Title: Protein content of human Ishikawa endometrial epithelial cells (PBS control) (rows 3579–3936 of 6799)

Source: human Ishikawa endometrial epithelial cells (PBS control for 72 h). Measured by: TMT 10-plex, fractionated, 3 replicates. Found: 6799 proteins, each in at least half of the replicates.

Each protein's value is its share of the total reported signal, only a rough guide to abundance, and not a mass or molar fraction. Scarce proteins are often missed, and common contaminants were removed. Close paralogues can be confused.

3579. SFXN3 [Q9BWM7]	27 ppm
3580. PSMF1 [Q92530]	27 ppm
3581. KBTBD7 [Q8WVZ9]	27 ppm
3582. MMTAG2 [Q9BU76]	27 ppm
3583. PDCL3 [Q9H2J4]	27 ppm
3584. ARHGAP29 [Q52LW3]	27 ppm
3585. POLR3D [P05423]	27 ppm
3586. INPP5B [P32019]	27 ppm
3587. BLTP3A [Q6BDS2]	27 ppm
3588. TMBIM6 [P55061]	27 ppm
3589. CDC16 [Q13042]	27 ppm
3590. RAB8B [Q92930]	27 ppm
3591. ALG11 [Q2TAA5]	27 ppm
3592. MOCS3 [O95396]	27 ppm
3593. TXNDC12 [O95881]	27 ppm
3594. SMC6 [Q96SB8]	27 ppm
3595. VRK3 [Q8IV63]	27 ppm
3596. ATP5MJ [P56378]	27 ppm
3597. GCC1 [Q96CN9]	27 ppm
3598. RHOT1 [Q8IXI2]	27 ppm
3599. PPP6R1 [Q9UPN7]	27 ppm
3600. PRMT6 [Q96LA8]	27 ppm
3601. NMD3 [Q96D46]	27 ppm
3602. GPRASP2 [Q96D09]	27 ppm
3603. NUDCD2 [Q8WVJ2]	27 ppm
3604. TAF7 [Q15545]	26 ppm
3605. IMPDH1 [P20839]	26 ppm
3606. PHKA1 [P46020]	26 ppm
3607. EXOSC3 [Q9NQT5]	26 ppm
3608. GEMIN4 [P57678]	26 ppm
3609. ACTR8 [Q9H981]	26 ppm
3610. ERI1 [Q8IV48]	26 ppm
3611. MFN2 [O95140]	26 ppm
3612. MUL1 [Q969V5]	26 ppm
3613. CCDC51 [Q96ER9]	26 ppm
3614. AGPAT3 [Q9NRZ7]	26 ppm
3615. NDUFA2 [O43678]	26 ppm
3616. TAX1BP1 [Q86VP1]	26 ppm
3617. FBXO22 [Q8NEZ5]	26 ppm
3618. PLGRKT [Q9HBL7]	26 ppm
3619. INTS11 [Q5TA45]	26 ppm
3620. FADS1 [O60427]	26 ppm
3621. ZMYND11 [Q15326]	26 ppm
3622. RIMOC1 [A6NDU8]	26 ppm
3623. EIF1 [P41567]	26 ppm
3624. BTN2A1 [Q7KYR7]	26 ppm
3625. THG1L [Q9NWX6]	26 ppm
3626. MPC2 [O95563]	26 ppm
3627. SORBS3 [O60504]	26 ppm
3628. OPA3 [Q9H6K4]	26 ppm
3629. LCLAT1 [Q6UWP7]	26 ppm
3630. EIF4E2 [O60573]	26 ppm
3631. TTC17 [Q96AE7]	26 ppm
3632. CLASP2 [O75122]	26 ppm
3633. BRAP [Q7Z569]	26 ppm
3634. SAP30BP [Q9UHR5]	26 ppm
3635. WDR77 [Q9BQA1]	26 ppm
3636. GPATCH4 [Q5T3I0]	26 ppm
3637. SMARCA2 [P51531]	26 ppm
3638. SUMF2 [Q8NBJ7]	26 ppm
3639. SNRPE [P62304]	26 ppm
3640. SIX1 [Q15475]	26 ppm
3641. CA8 [P35219]	26 ppm
3642. ELP3 [Q9H9T3]	26 ppm
3643. CERS1 [P27544]	26 ppm
3644. ESF1 [Q9H501]	26 ppm
3645. ABHD12 [Q8N2K0]	26 ppm
3646. BBX [Q8WY36]	26 ppm
3647. CROT [Q9UKG9]	26 ppm
3648. SENP3 [Q9H4L4]	26 ppm
3649. SKIC8 [Q9GZS3]	26 ppm
3650. HEATR1 [Q9H583]	26 ppm
3651. POMK [Q9H5K3]	26 ppm
3652. COMMD2 [Q86X83]	26 ppm
3653. IMUP [Q9GZP8]	26 ppm
3654. GPRIN1 [Q7Z2K8]	26 ppm
3655. SEC11A [P67812]	26 ppm
3656. RPA3 [P35244]	26 ppm
3657. LRRC1 [Q9BTT6]	26 ppm
3658. ANO10 [Q9NW15]	26 ppm
3659. VPS18 [Q9P253]	26 ppm
3660. DMAP1 [Q9NPF5]	26 ppm
3661. PUS7L [Q9H0K6]	26 ppm
3662. NDUFB11 [Q9NX14]	25 ppm
3663. TRPT1 [Q86TN4]	25 ppm
3664. DDAH2 [O95865]	25 ppm
3665. NR2C1 [P13056]	25 ppm
3666. PPIH [O43447]	25 ppm
3667. GNB1L [Q9BYB4]	25 ppm
3668. SEPTIN6 [Q14141]	25 ppm
3669. R3HDM1 [Q15032]	25 ppm
3670. PUS7 [Q96PZ0]	25 ppm
3671. NTMT1 [Q9BV86]	25 ppm
3672. HECTD1 [Q9ULT8]	25 ppm
3673. POLR1C [O15160]	25 ppm
3674. CCDC88C [Q9P219]	25 ppm
3675. MTARC1 [Q5VT66]	25 ppm
3676. MRPL49 [Q13405]	25 ppm
3677. UBP1 [Q9NZI7]	25 ppm
3678. DR1 [Q01658]	25 ppm
3679. COMMD4 [Q9H0A8]	25 ppm
3680. FRA10AC1 [Q70Z53]	25 ppm
3681. DSN1 [Q9H410]	25 ppm
3682. DHX57 [Q6P158]	25 ppm
3683. VPS28 [Q9UK41]	25 ppm
3684. RBBP9 [O75884]	25 ppm
3685. PDXK [O00764]	25 ppm
3686. DCP1A [Q9NPI6]	25 ppm
3687. COASY [Q13057]	25 ppm
3688. SNF8 [Q96H20]	25 ppm
3689. PRODH [O43272]	25 ppm
3690. CWF19L2 [Q2TBE0]	25 ppm
3691. NSA2 [O95478]	25 ppm
3692. LAMTOR3 [Q9UHA4]	25 ppm
3693. URI1 [O94763]	25 ppm
3694. NXT1 [Q9UKK6]	25 ppm
3695. UNK [Q9C0B0]	25 ppm
3696. CIT [O14578]	25 ppm
3697. ZNF687 [Q8N1G0]	25 ppm
3698. YPEL5 [P62699]	25 ppm
3699. ARB2A [Q8WUF8]	25 ppm
3700. MTARC2 [Q969Z3]	25 ppm
3701. IWS1 [Q96ST2]	25 ppm
3702. MCUR1 [Q96AQ8]	25 ppm
3703. EEF2K [O00418]	25 ppm
3704. EXOSC2 [Q13868]	25 ppm
3705. TRIM65 [Q6PJ69]	25 ppm
3706. HAUS6 [Q7Z4H7]	25 ppm
3707. CLN5 [O75503]	25 ppm
3708. SPEN [Q96T58]	25 ppm
3709. ZC3H7A [Q8IWR0]	24 ppm
3710. DCAF13 [Q9NV06]	24 ppm
3711. UBE2J1 [Q9Y385]	24 ppm
3712. CDKAL1 [Q5VV42]	24 ppm
3713. TBC1D10B [Q4KMP7]	24 ppm
3714. SMAD4 [Q13485]	24 ppm
3715. VPS51 [Q9UID3]	24 ppm
3716. GALNT4 [Q8N4A0]	24 ppm
3717. KIF3A [Q9Y496]	24 ppm
3718. IVNS1ABP [Q9Y6Y0]	24 ppm
3719. DDX10 [Q13206]	24 ppm
3720. JMJD6 [Q6NYC1]	24 ppm
3721. YIPF5 [Q969M3]	24 ppm
3722. NSMCE1 [Q8WV22]	24 ppm
3723. FARP1 [Q9Y4F1]	24 ppm
3724. BPHL [Q86WA6]	24 ppm
3725. CHMP7 [Q8WUX9]	24 ppm
3726. TIMM10 [P62072]	24 ppm
3727. DOCK9 [Q9BZ29]	24 ppm
3728. GDAP1 [Q8TB36]	24 ppm
3729. RAB25 [P57735]	24 ppm
3730. PCIF1 [Q9H4Z3]	24 ppm
3731. RABEP2 [Q9H5N1]	24 ppm
3732. MRPL43 [Q8N983]	24 ppm
3733. ZNF48 [Q96MX3]	24 ppm
3734. DTNBP1 [Q96EV8]	24 ppm
3735. UBE3C [Q15386]	24 ppm
3736. UCKL1 [Q9NWZ5]	24 ppm
3737. CSNK1D [P48730]	24 ppm
3738. VPS13A [Q96RL7]	24 ppm
3739. DDX49 [Q9Y6V7]	24 ppm
3740. CMC1 [Q7Z7K0]	24 ppm
3741. MAPRE2 [Q15555]	24 ppm
3742. ZNF148 [Q9UQR1]	24 ppm
3743. DNAJB4 [Q9UDY4]	24 ppm
3744. RBM15B [Q8NDT2]	24 ppm
3745. GPAA1 [O43292]	24 ppm
3746. PTPRJ [Q12913]	24 ppm
3747. TSPAN6 [O43657]	24 ppm
3748. UBAP2 [Q5T6F2]	24 ppm
3749. CDCA5 [Q96FF9]	24 ppm
3750. GPX4 [P36969]	24 ppm
3751. VTI1A [Q96AJ9]	24 ppm
3752. SNRPD1 [P62314]	24 ppm
3753. MGA [Q8IWI9]	24 ppm
3754. GHDC [Q8N2G8]	24 ppm
3755. MSTO1 [Q9BUK6]	24 ppm
3756. AAK1 [Q2M2I8]	24 ppm
3757. MPHOSPH6 [Q99547]	24 ppm
3758. MYO19 [Q96H55]	24 ppm
3759. MAP1A [P78559]	24 ppm
3760. FOXK2 [Q01167]	24 ppm
3761. LSM8 [O95777]	24 ppm
3762. GTPBP6 [O43824]	24 ppm
3763. ARFGEF2 [Q9Y6D5]	24 ppm
3764. SCAF1 [Q9H7N4]	24 ppm
3765. NDUFA5 [Q16718]	24 ppm
3766. NHSL1 [Q5SYE7]	24 ppm
3767. ZC3H8 [Q8N5P1]	23 ppm
3768. IFT74 [Q96LB3]	23 ppm
3769. RHOT2 [Q8IXI1]	23 ppm
3770. SDHAF4 [Q5VUM1]	23 ppm
3771. AK4 [P27144]	23 ppm
3772. TAF4 [O00268]	23 ppm
3773. ATP6AP2 [O75787]	23 ppm
3774. MIOS [Q9NXC5]	23 ppm
3775. FTSJ1 [Q9UET6]	23 ppm
3776. PIK3CA [P42336]	23 ppm
3777. AFF4 [Q9UHB7]	23 ppm
3778. KCTD5 [Q9NXV2]	23 ppm
3779. TDRD3 [Q9H7E2]	23 ppm
3780. GGA3 [Q9NZ52]	23 ppm
3781. ZFYVE19 [Q96K21]	23 ppm
3782. RUSF1 [Q96GQ5]	23 ppm
3783. L3MBTL2 [Q969R5]	23 ppm
3784. LRRC8E [Q6NSJ5]	23 ppm
3785. WDR4 [P57081]	23 ppm
3786. CCDC134 [Q9H6E4]	23 ppm
3787. TRAPPC4 [Q9Y296]	23 ppm
3788. ZNF830 [Q96NB3]	23 ppm
3789. OGFOD3 [Q6PK18]	23 ppm
3790. MAPK3 [P27361]	23 ppm
3791. TRMU [O75648]	23 ppm
3792. RAB2B [Q8WUD1]	23 ppm
3793. IGBP1 [P78318]	23 ppm
3794. GSTM2 [P28161]	23 ppm
3795. TOR1A [O14656]	23 ppm
3796. ORC6 [Q9Y5N6]	23 ppm
3797. ATP13A3 [Q9H7F0]	23 ppm
3798. RHOU [Q7L0Q8]	23 ppm
3799. PREPL [Q4J6C6]	23 ppm
3800. REL [Q04864]	23 ppm
3801. RTN4IP1 [Q8WWV3]	23 ppm
3802. MYORG [Q6NSJ0]	23 ppm
3803. COL3A1 [P02461]	23 ppm
3804. ADPGK [Q9BRR6]	23 ppm
3805. BLTP3B [A0JNW5]	23 ppm
3806. SSU72 [Q9NP77]	23 ppm
3807. ERCC2 [P18074]	23 ppm
3808. CEP78 [Q5JTW2]	23 ppm
3809. ANTXR1 [Q9H6X2]	23 ppm
3810. PPP4R3B [Q5MIZ7]	23 ppm
3811. UBR2 [Q8IWV8]	23 ppm
3812. PLEKHM2 [Q8IWE5]	23 ppm
3813. MAN2B1 [O00754]	23 ppm
3814. SLC7A1 [P30825]	23 ppm
3815. PAAF1 [Q9BRP4]	23 ppm
3816. NAPRT [Q6XQN6]	23 ppm
3817. TRAF6 [Q9Y4K3]	23 ppm
3818. USP16 [Q9Y5T5]	23 ppm
3819. GOLGA1 [Q92805]	22 ppm
3820. AP1M1 [Q9BXS5]	22 ppm
3821. FAM169A [Q9Y6X4]	22 ppm
3822. AGO2 [Q9UKV8]	22 ppm
3823. AGPAT2 [O15120]	22 ppm
3824. RBM45 [Q8IUH3]	22 ppm
3825. UBA52 [P62987]	22 ppm
3826. PPP6R2 [O75170]	22 ppm
3827. GUF1 [Q8N442]	22 ppm
3828. DIP2A [Q14689]	22 ppm
3829. NPEPL1 [Q8NDH3]	22 ppm
3830. GNB4 [Q9HAV0]	22 ppm
3831. AGAP1 [Q9UPQ3]	22 ppm
3832. UBE2V1 [Q13404]	22 ppm
3833. ARID4B [Q4LE39]	22 ppm
3834. XRCC4 [Q13426]	22 ppm
3835. RBL1 [P28749]	22 ppm
3836. SH3BP4 [Q9P0V3]	22 ppm
3837. ARHGAP5 [Q13017]	22 ppm
3838. EPG5 [Q9HCE0]	22 ppm
3839. ARHGAP18 [Q8N392]	22 ppm
3840. ARSB [P15848]	22 ppm
3841. SCD [O00767]	22 ppm
3842. SV2A [Q7L0J3]	22 ppm
3843. TMEM70 [Q9BUB7]	22 ppm
3844. VPS52 [Q8N1B4]	22 ppm
3845. EGFR [P00533]	22 ppm
3846. NACC1 [Q96RE7]	22 ppm
3847. ACADS [P16219]	22 ppm
3848. EAPP [Q56P03]	22 ppm
3849. DICER1 [Q9UPY3]	22 ppm
3850. TIMM29 [Q9BSF4]	22 ppm
3851. PGAM4 [Q8N0Y7]	22 ppm
3852. GGCX [P38435]	22 ppm
3853. RAB27A [P51159]	22 ppm
3854. EXOC6 [Q8TAG9]	22 ppm
3855. USP34 [Q70CQ2]	22 ppm
3856. CHLSN [Q9BRJ6]	22 ppm
3857. MAK16 [Q9BXY0]	22 ppm
3858. POFUT2 [Q9Y2G5]	22 ppm
3859. NT5C3A [Q9H0P0]	22 ppm
3860. ZNF451 [Q9Y4E5]	22 ppm
3861. IFT122 [Q9HBG6]	22 ppm
3862. PPP1R9A [Q9ULJ8]	22 ppm
3863. CHST14 [Q8NCH0]	22 ppm
3864. UTP4 [Q969X6]	22 ppm
3865. NARS2 [Q96I59]	22 ppm
3866. PRMT3 [O60678]	22 ppm
3867. ESRP2 [Q9H6T0]	22 ppm
3868. EIPR1 [Q53HC9]	22 ppm
3869. TBC1D5 [Q92609]	22 ppm
3870. MAP2K4 [P45985]	22 ppm
3871. TATDN1 [Q6P1N9]	22 ppm
3872. MED1 [Q15648]	22 ppm
3873. PHACTR2 [O75167]	22 ppm
3874. LRWD1 [Q9UFC0]	21 ppm
3875. FSAF1 [Q8NDD1]	21 ppm
3876. PPIE [Q9UNP9]	21 ppm
3877. MRPL12 [P52815]	21 ppm
3878. MROH1 [Q8NDA8]	21 ppm
3879. UBE2R2 [Q712K3]	21 ppm
3880. WDR74 [Q6RFH5]	21 ppm
3881. GALNT1 [Q10472]	21 ppm
3882. RBIS [Q8N0T1]	21 ppm
3883. TYK2 [P29597]	21 ppm
3884. STX10 [O60499]	21 ppm
3885. SIPA1L3 [O60292]	21 ppm
3886. ZNF618 [Q5T7W0]	21 ppm
3887. HMMR [O75330]	21 ppm
3888. MRPS33 [Q9Y291]	21 ppm
3889. STRIP1 [Q5VSL9]	21 ppm
3890. ALG9 [Q9H6U8]	21 ppm
3891. PKLR [P30613]	21 ppm
3892. DNAJC5 [Q9H3Z4]	21 ppm
3893. JMY [Q8N9B5]	21 ppm
3894. MELK [Q14680]	21 ppm
3895. KATNB1 [Q9BVA0]	21 ppm
3896. MRPS16 [Q9Y3D3]	21 ppm
3897. PTPN9 [P43378]	21 ppm
3898. FMC1 [Q96HJ9]	21 ppm
3899. NOL10 [Q9BSC4]	21 ppm
3900. USP19 [O94966]	21 ppm
3901. ATP5MG [O75964]	21 ppm
3902. SLC31A1 [O15431]	21 ppm
3903. TACC2 [O95359]	21 ppm
3904. MARVELD2 [Q8N4S9]	21 ppm
3905. CASP2 [P42575]	21 ppm
3906. DENND4C [Q5VZ89]	21 ppm
3907. POLR2K [P53803]	21 ppm
3908. VCAN [P13611]	21 ppm
3909. TOMM20 [Q15388]	21 ppm
3910. TTC1 [Q99614]	21 ppm
3911. WTAP [Q15007]	21 ppm
3912. SDSL [Q96GA7]	21 ppm
3913. TERF2 [Q15554]	21 ppm
3914. SOS1 [Q07889]	21 ppm
3915. TRMT1L [Q7Z2T5]	21 ppm
3916. SMG8 [Q8ND04]	21 ppm
3917. GPCPD1 [Q9NPB8]	21 ppm
3918. DENND10P1 [Q6NSW5]	21 ppm
3919. NDUFB7 [P17568]	21 ppm
3920. SMTN [P53814]	21 ppm
3921. AVL9 [Q8NBF6]	21 ppm
3922. BRMS1L [Q5PSV4]	21 ppm
3923. RNF220 [Q5VTB9]	21 ppm
3924. PARG [Q86W56]	21 ppm
3925. MAP4K5 [Q9Y4K4]	21 ppm
3926. N4BP1 [O75113]	21 ppm
3927. EPB41 [P11171]	21 ppm
3928. SLC35B2 [Q8TB61]	21 ppm
3929. RBM27 [Q9P2N5]	21 ppm
3930. MIS12 [Q9H081]	21 ppm
3931. RSRC1 [Q96IZ7]	21 ppm
3932. PPP2R5A [Q15172]	21 ppm
3933. ERCC3 [P19447]	21 ppm
3934. CHUK [O15111]	21 ppm
3935. ITFG1 [Q8TB96]	21 ppm
3936. TPBG [Q13641]	21 ppm